# Homo sapiens DLX1 – Homeobox protein DLX-1

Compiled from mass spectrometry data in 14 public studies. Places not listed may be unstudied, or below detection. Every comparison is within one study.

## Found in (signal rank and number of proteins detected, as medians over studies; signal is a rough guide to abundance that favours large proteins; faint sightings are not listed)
pancreatic cancer cells [#2400 of 4000 (1 study)]
K029A cells [#3600 of 6300 (1 study)]
cancer cell lines [#4000 of 7300 (1 study)]
A2780 cells [#4100 of 7600 (2 studies, 3100 to 5100)]
MD55A3 cells [#4600 of 7700 (1 study)]
WM239A cells [#4900 of 7200 (1 study)]
Mast97 cells [#5900 of 8700 (1 study)]
SH-SY5Y cells [#6200 of 9200 (2 studies, 6100 to 6400)]
KCNR cells [#6100 of 8700 (1 study)]

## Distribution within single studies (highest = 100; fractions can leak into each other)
MDA-MB-157 cells 100, HCC1419 cells 70, HCC38 cells 50, SUM149PT cells 49, down to CAL-51 cells 29
HCC1599 cells 100, HCC2157 cells 30, MDA-MB-453 cells 23, SUM185PE cells 22, down to MDA-MB-231 cells 14

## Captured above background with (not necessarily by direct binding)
EYA4-APEX vs cytosolic APEX — APEX proximity-labelling streptavidin pull-downs from human HEK293 cells expressing mu-opioid receptor — 42-fold (n=3)
N-terminal BirA-PAX3-FOXO1 proximity labelling vs BirA alone — streptavidin pull-downs of biotinylated proteins from human HEK293T cells — quantified only in N-BirA PAX3-FOXO1 (n=4)

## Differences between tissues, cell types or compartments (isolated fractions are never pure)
nuclear fraction vs cytoplasmic fraction — Homo sapiens HEK293F cells — quantified only in nucleus input (n=4)